## Protein composition of formalin-fixed paraffin-embedded human prostate tissue with benign prostatic hyperplasia, RapiGest in-solution digestion (1 to 241 of 723)

Prostate tissue removed from men with benign prostatic hyperplasia was fixed in formalin, embedded in paraffin and archived for seven years. After deparaffinization, proteins were extracted in a hot SDS buffer, which helps reverse formaldehyde crosslinks, and material from several patients was pooled. The proteins were digested with trypsin in solution using RapiGest, an acid-cleavable detergent, and the peptides were measured by label-free data-independent acquisition with ion mobility separation.

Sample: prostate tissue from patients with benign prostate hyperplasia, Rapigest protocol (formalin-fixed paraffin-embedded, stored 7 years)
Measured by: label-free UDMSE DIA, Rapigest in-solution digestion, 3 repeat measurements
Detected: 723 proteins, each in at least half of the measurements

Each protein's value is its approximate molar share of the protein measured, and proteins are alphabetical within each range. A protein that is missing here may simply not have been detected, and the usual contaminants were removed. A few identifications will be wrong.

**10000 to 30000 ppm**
ACTA2 – Actin, aortic smooth muscle
ALB – Albumin
CNN1 – Calponin-1
CSRP1 – Cysteine and glycine-rich protein 1
DES – Desmin
GAPDH – Glyceraldehyde-3-phosphate dehydrogenase
H4C1 – Histone H4
HBB – Hemoglobin subunit beta
MYH11 – Myosin-11
TAGLN – Transgelin
VIM – Vimentin

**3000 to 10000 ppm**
ACTB – Actin, cytoplasmic 1
ACTN1 – Alpha-actinin-1
AFG2B – ATPase family gene 2 protein homolog B
ALDOA – Fructose-bisphosphate aldolase A
ANXA2 – Annexin A2
ANXA5 – Annexin A5
ANXA6 – Annexin A6
ATP5F1A – ATP synthase F(1) complex subunit alpha, mitochondrial
ATP5F1B – ATP synthase F(1) complex subunit beta, mitochondrial
AZGP1 – Zinc-alpha-2-glycoprotein
BASP1 – Brain acid soluble protein 1
BGN – Biglycan
CALD1 – Caldesmon
CKB – Creatine kinase B-type
CLTC – Clathrin heavy chain 1
COL1A2 – Collagen alpha-2(I) chain
COL6A1 – Collagen alpha-1(VI) chain
COL6A2 – Collagen alpha-2(VI) chain
EEF1A1 – Elongation factor 1-alpha 1
ENO1 – Alpha-enolase
FHL1 – Four and a half LIM domains protein 1
GSN – Gelsolin
H2AC12 – Histone H2A type 1-H
H2BC3 – Histone H2B type 1-B
H3-3A – Histone H3.3
HBA1 – Hemoglobin subunit alpha
HP – Haptoglobin
HSPA1A – Heat shock 70 kDa protein 1A
HSPA8 – Heat shock cognate 71 kDa protein
HSPB1 – Heat shock protein beta-1
IGHA1 – Immunoglobulin heavy constant alpha 1
IGHG1 – Immunoglobulin heavy constant gamma 1
IGHG2 – Immunoglobulin heavy constant gamma 2
IGHG3 – Immunoglobulin heavy constant gamma 3
IGHG4 – Immunoglobulin heavy constant gamma 4
IGKC – Immunoglobulin kappa constant
KLK3 – Prostate-specific antigen
KRT18 – Keratin, type I cytoskeletal 18
KRT19 – Keratin, type I cytoskeletal 19
KRT8 – Keratin, type II cytoskeletal 8
LGALS1 – Galectin-1
LMNA – Prelamin-A/C
LTF – Lactotransferrin
LUM – Lumican
MYL6 – Myosin light polypeptide 6
MYL9 – Myosin regulatory light polypeptide 9
MYLK – Myosin light chain kinase, smooth muscle
P0DOX7 – Immunoglobulin kappa light chain
P0DOX8 – Immunoglobulin lambda-1 light chain
PFN1 – Profilin-1
PKM – Pyruvate kinase PKM
POSTN – Periostin
PRDX1 – Peroxiredoxin-1
TF – Serotransferrin
TMEM198 – Transmembrane protein 198
TPI1 – Triosephosphate isomerase
TPM1 – Tropomyosin alpha-1 chain
TPM2 – Tropomyosin beta chain
TUBA1B – Tubulin alpha-1B chain
TUBA4A – Tubulin alpha-4A chain
TUBB – Tubulin beta chain
TUBB4B – Tubulin beta-4B chain
UBA52 – Ubiquitin-ribosomal protein eL40 fusion protein
VCL – Vinculin
YKT6 – Synaptobrevin homolog YKT6
YWHAZ – 14-3-3 protein zeta/delta

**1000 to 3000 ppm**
ACO2 – Aconitate hydratase, mitochondrial
ACP3 – Prostatic acid phosphatase
ACTC1 – Actin, alpha cardiac muscle 1
ACTN3 – Alpha-actinin-3
ACTN4 – Alpha-actinin-4
ADH5 – Alcohol dehydrogenase class-3
ANXA1 – Annexin A1
AOC3 – Amine oxidase [copper-containing] 3
APCS – Serum amyloid P-component
B2M – Beta-2-microglobulin
C3 – Complement C3
C4B – Complement C4-B
CAP1 – Adenylyl cyclase-associated protein 1
CAPZA1 – F-actin-capping protein subunit alpha-1
CAV1 – Caveolin-1
CAVIN1 – Caveolae-associated protein 1
CFL1 – Cofilin-1
CLU – Clusterin
CNDP2 – Cytosolic non-specific dipeptidase
COL14A1 – Collagen alpha-1(XIV) chain
COL18A1 – Collagen alpha-1(XVIII) chain
COL1A1 – Collagen alpha-1(I) chain
COL4A2 – Collagen alpha-2(IV) chain
COPA – Coatomer subunit alpha
CSTB – Cystatin-B
CTNNA1 – Catenin alpha-1
CYB5R3 – NADH-cytochrome b5 reductase 3
DCN – Decorin
DEFA1 – Neutrophil defensin 1
DPT – Dermatopontin
DPYSL3 – Dihydropyrimidinase-related protein 3
DSTN – Destrin
DUOX1 – Dual oxidase 1
EEF2 – Elongation factor 2
EHD2 – EH domain-containing protein 2
EMILIN1 – EMILIN-1
EVPL – Envoplakin
FBLN1 – Fibulin-1
FGA – Fibrinogen alpha chain
FGB – Fibrinogen beta chain
FGG – Fibrinogen gamma chain
FTH1 – Ferritin heavy chain
FTL – Ferritin light chain
GDI2 – Rab GDP dissociation inhibitor beta
GNAQ – Guanine nucleotide-binding protein G(q) subunit alpha
GPD1L – Glycerol-3-phosphate dehydrogenase 1-like protein
H1-0 – Histone H1.0
H1-2 – Histone H1.2
H2BC12L – Histone H2B type F-S
H3-4 – Histone H3.1t
HNRNPA1 – Heterogeneous nuclear ribonucleoprotein A1
HNRNPA2B1 – Heterogeneous nuclear ribonucleoproteins A2/B1
HNRNPD – Heterogeneous nuclear ribonucleoprotein D0
HNRNPK – Heterogeneous nuclear ribonucleoprotein K
HNRNPR – Heterogeneous nuclear ribonucleoprotein R
HNRNPU – Heterogeneous nuclear ribonucleoprotein U
HPX – Hemopexin
HSP90AA1 – Heat shock protein HSP 90-alpha
HSP90AB1 – Heat shock protein HSP 90-beta
HSP90B1 – Endoplasmin
HSPA5 – Endoplasmic reticulum chaperone BiP
HSPD1 – 60 kDa heat shock protein, mitochondrial
IDH1 – Isocitrate dehydrogenase [NADP] cytoplasmic
IGKV3-15 – Immunoglobulin kappa variable 3-15
IGKV3-20 – Immunoglobulin kappa variable 3-20
KIF21B – Kinesin-like protein KIF21B
LAMB2 – Laminin subunit beta-2
LDHA – L-lactate dehydrogenase A chain
LDHB – L-lactate dehydrogenase B chain
LPP – Lipoma-preferred partner
MCM7 – DNA replication licensing factor MCM7
MDH2 – Malate dehydrogenase, mitochondrial
MFAP4 – Microfibril-associated glycoprotein 4
MIF – Macrophage migration inhibitory factor
MRTO4 – mRNA turnover protein 4 homolog
MSMB – Beta-microseminoprotein
MSN – Moesin
MYH14 – Myosin-14
MYH9 – Myosin-9
NID1 – Nidogen-1
NID2 – Nidogen-2
OGN – Mimecan
ORM2 – Alpha-1-acid glycoprotein 2
P4HB – Protein disulfide-isomerase
PALLD – Palladin
PARK7 – Parkinson disease protein 7
PCBP1 – Poly(rC)-binding protein 1
PDIA3 – Protein disulfide-isomerase A3
PDLIM7 – PDZ and LIM domain protein 7
PEBP1 – Phosphatidylethanolamine-binding protein 1
PGAM1 – Phosphoglycerate mutase 1
PGK1 – Phosphoglycerate kinase 1
PGM5 – Phosphoglucomutase-like protein 5
POTEI – POTE ankyrin domain family member I
PPIA – Peptidyl-prolyl cis-trans isomerase A
PPIB – Peptidyl-prolyl cis-trans isomerase B
PRDX2 – Peroxiredoxin-2
PRDX6 – Peroxiredoxin-6
PRELP – Prolargin
RAB1B – Ras-related protein Rab-1B
RAN – GTP-binding nuclear protein Ran
RAP1A – Ras-related protein Rap-1A
RNH1 – Ribonuclease inhibitor
RPL22 – Large ribosomal subunit protein eL22
RPS20 – Small ribosomal subunit protein uS10
RPSA – Small ribosomal subunit protein uS2
SART1 – U4/U6.U5 tri-snRNP-associated protein 1
SEPTIN10 – Septin-10
SERPINA1 – Alpha-1-antitrypsin
SERPINA3 – Alpha-1-antichymotrypsin
SMTN – Smoothelin
SOD3 – Extracellular superoxide dismutase [Cu-Zn]
SORBS1 – Sorbin and SH3 domain-containing protein 1
SORD – Sorbitol dehydrogenase
STN1 – CST complex subunit STN1
SYNM – Synemin
SYNPO2 – Synaptopodin-2
TGFBI – Transforming growth factor-beta-induced protein ig-h3
TGM2 – Protein-glutamine gamma-glutamyltransferase 2
TKT – Transketolase
TNC – Tenascin
TPM4 – Tropomyosin alpha-4 chain
TPSAB1 – Tryptase alpha/beta-1
TUFM – Elongation factor Tu, mitochondrial
TXN – Thioredoxin
VCP – Transitional endoplasmic reticulum ATPase
VTN – Vitronectin
VWA1 – von Willebrand factor A domain-containing protein 1
WDR1 – WD repeat-containing protein 1
YWHAE – 14-3-3 protein epsilon
YWHAG – 14-3-3 protein gamma

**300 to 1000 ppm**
ALDOC – Fructose-bisphosphate aldolase C
ANXA4 – Annexin A4
APOA1 – Apolipoprotein A-I
BLVRB – Flavin reductase (NADPH)
CORO1C – Coronin-1C
CPA3 – Mast cell carboxypeptidase A
CRYAB – Alpha-crystallin B chain
DPYSL2 – Dihydropyrimidinase-related protein 2
EIF4A2 – Eukaryotic initiation factor 4A-II
GANAB – Neutral alpha-glucosidase AB
GC – Vitamin D-binding protein
GPI – Glucose-6-phosphate isomerase
GSTP1 – Glutathione S-transferase P
H2AZ2 – Histone H2A.V
IDH2 – Isocitrate dehydrogenase [NADP], mitochondrial
JCHAIN – Immunoglobulin J chain
LAMC1 – Laminin subunit gamma-1
LGALS3 – Galectin-3
LMOD1 – Leiomodin-1
MDH1 – Malate dehydrogenase, cytoplasmic
NPM1 – Nucleophosmin
P0DOX2 – Immunoglobulin alpha-2 heavy chain
RAC2 – Ras-related C3 botulinum toxin substrate 2
RHOC – Rho-related GTP-binding protein RhoC
RPLP0P6 – Putative ribosomal protein uL10-like
RPS2 – Small ribosomal subunit protein uS5
SELENBP1 – Methanethiol oxidase
SFPQ – Splicing factor, proline- and glutamine-rich
SLC25A3 – Solute carrier family 25 member 3
SOD1 – Superoxide dismutase [Cu-Zn]
SYDE2 – Rho GTPase-activating protein SYDE2
XRCC6 – X-ray repair cross-complementing protein 6
YWHAQ – 14-3-3 protein theta

Smooth muscle contractile proteins such as smooth muscle actin, desmin, calponin-1, transgelin and myosin-11 lead the list, consistent with the fibromuscular stroma that expands in benign prostatic hyperplasia. Prostate-specific antigen and lactotransferrin represent glandular secretions. Albumin, hemoglobin and immunoglobulins come from blood and interstitial fluid retained in the tissue. Values are molar shares of the identified protein rather than absolute amounts. The three replicates are technical repeats of a single pool from three patients.